Secreted proteins of differentiated human Caco-2 cells exposed to a Bacillus thuringiensis strain S421 culture supernatant versus BHI broth

Bacillus thuringiensis is an insecticidal soil bacterium used as a biopesticide. It belongs to the Bacillus cereus group and can carry genes for diarrhoeal enterotoxins such as hemolysin BL, non-hemolytic enterotoxin and cytotoxin K. Differentiated Caco-2 cells, a model of the human intestinal lining, were exposed for 24 h to a non-cytotoxic dilution of filtered culture supernatant from strain S421 grown in brain heart infusion (BHI) broth. Controls received BHI broth alone at the same final concentration, and the proteins in the culture medium were compared.

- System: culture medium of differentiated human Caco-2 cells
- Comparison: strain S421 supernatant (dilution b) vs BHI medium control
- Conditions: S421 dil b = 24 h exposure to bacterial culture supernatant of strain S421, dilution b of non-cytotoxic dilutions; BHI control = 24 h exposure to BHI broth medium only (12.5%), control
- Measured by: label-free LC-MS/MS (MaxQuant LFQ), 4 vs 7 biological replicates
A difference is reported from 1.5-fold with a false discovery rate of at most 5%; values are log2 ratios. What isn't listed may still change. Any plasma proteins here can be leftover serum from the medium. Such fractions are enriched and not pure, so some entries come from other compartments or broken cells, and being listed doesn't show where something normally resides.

Of 2016 proteins tested, none was higher and 2 lower in “S421 dil b” than in “BHI control”.

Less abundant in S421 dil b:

| gene | protein | log2 ratio | replicates agreeing | q |
| --- | --- | --- | --- | --- |
| PRDX4 | Peroxiredoxin-4 | -1.1 | 4/4 | 0.04 |
| ACOT7 | Cytosolic acyl coenzyme A thioester hydrolase | -1.1 | 3/3 | 0.04 |

Two human proteins pass the threshold, both lower after exposure: peroxiredoxin-4, an ER peroxidase that is also secreted, and the cytosolic acyl-CoA thioesterase ACOT7. The replicates of the exposed cells vary more among themselves than the controls do, so this short list should be read with caution.